**Untargeted negative-mode metabolite profile of serum from non-asthmatic, non-atopic inner-city children**

Serum was drawn from non-atopic children without asthma in a Baltimore panel study enriched with low-income African American children, with two samples per child taken several months apart. These children are the comparison group in a project on asthma and exposure to endocrine-disrupting chemicals such as organophosphate flame retardants. Metabolites were profiled by untargeted reversed-phase liquid chromatography with quadrupole time-of-flight mass spectrometry in negative ion mode.

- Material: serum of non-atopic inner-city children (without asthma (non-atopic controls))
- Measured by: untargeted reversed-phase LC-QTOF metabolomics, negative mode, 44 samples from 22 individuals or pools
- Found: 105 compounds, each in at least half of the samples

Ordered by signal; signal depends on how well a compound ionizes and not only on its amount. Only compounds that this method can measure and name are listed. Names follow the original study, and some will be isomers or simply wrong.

- Uric acid
- FA 18:2
- FA 18:1
- p-Cresol
- FA 20:4
- DHEA sulfate
- Glycochenodeoxycholic acid
- FA 16:0
- Tryptophan
- FA 10:1;O2
- Androsterone sulfate
- N-Acetylleucine
- Lactic acid
- FA 18:0
- Leucine
- FA 22:6
- Pregnanolone sulfate
- Glycocholic acid
- Taurodeoxycholic acid
- FA 16:0;O
- Indoxyl sulfate
- FA 18:3
- FA 16:1
- Sphingosine 1-phosphate
- 4-Hydroxybenzenesulfonic acid
- FA 20:3
- 3-Hydroxybutyric acid
- Deoxycholic acid
- FA 22:5
- 2-Hydroxy-3-methylbutyric acid
- Pregnenolone sulfate
- 4-Methyl-2-oxopentanoic acid
- Glutamine
- FA 12:1;O2
- Glycoursodeoxycholic acid
- Adenine
- Phenylacetylglutamine
- Cer 42:2;O2
- Chenodeoxycholic acid
- FA 11:1;O2
- FA 18:1;O
- 3-Methyl-2-oxopentanoic acid
- Cholic acid
- tert-Butylhydroquinone
- FA 22:4
- Retinoic acid
- Hippuric acid
- Taurocholic acid [seen in 41 of 44]
- Methyl 3-hydroxybenzoate
- FA 18:2;O
- FA 14:0
- FA 20:1
- FA 20:2
- FA 14:0;O
- FA 10:0;O
- Glycohyocholic acid
- EPA
- Indolelactic acid [seen in 42 of 44]
- Hyodeoxycholic acid
- Inosine
- 2-Hydroxystearic acid
- CMPF [seen in 43 of 44]
- Histidine
- Cer 34:0;O2
- FA 20:0
- Ursodeoxycholic acid
- Resorcinol
- FA 20:3;O2 [seen in 43 of 44]
- FA 17:1;O2
- Tauromuricholic acid [seen in 43 of 44]
- Indoleacetaldehyde [seen in 42 of 44]
- FA 12:0;O
- FA 17:0
- Glycolithocholic acid [seen in 42 of 44]
- Lys-Phe-Tyr [seen in 42 of 44]
- Hypoxanthine
- Phenylalanine [seen in 41 of 44]
- 3,4-Dihydroxybenzoic acid
- FA 23:0
- FA 12:0
- FA 14:1
- omega-Muricholic acid
- FA 26:0
- FA 14:2
- gamma-Glutamylleucine
- FA 19:1
- 5beta-Pregnane-3alpha,20alpha-diol 3-glucuronide [seen in 43 of 44]
- FA 24:0
- 4-Hydroxybenzaldehyde
- FA 22:1
- Glycodeoxycholic acid
- FA 24:1
- FA 15:0
- Tauro-alpha-muricholic acid or Tauro-beta-muricholic acid
- FA 8:0;O
- Hydroxyphenyllactic acid [seen in 43 of 44]
- FA 22:0
- 3-Hydroxybenzoic acid
- FA 22:3
- FA 18:4
- alpha-Tocopherol
- Lithocholic acid [seen in 43 of 44]
- Aspirin
- Kynurenic acid [seen in 42 of 44]
- Ethylparaben [seen in 40 of 44]

Uric acid and the common long-chain free fatty acids (linoleic, oleic, arachidonic, palmitic) lead the list, followed by sulfated steroids such as DHEA sulfate and androsterone sulfate and glycine-conjugated bile acids. Several gut-microbial products are also detected: p-cresol ranks high, and indoxyl sulfate, phenylacetylglutamine and hippuric acid appear further down. Negative-mode signal depends strongly on how readily each compound ionizes, so ranks are not a direct guide to concentration. The 44 replicates are two serum samples from each of 22 children, not 44 separate individuals.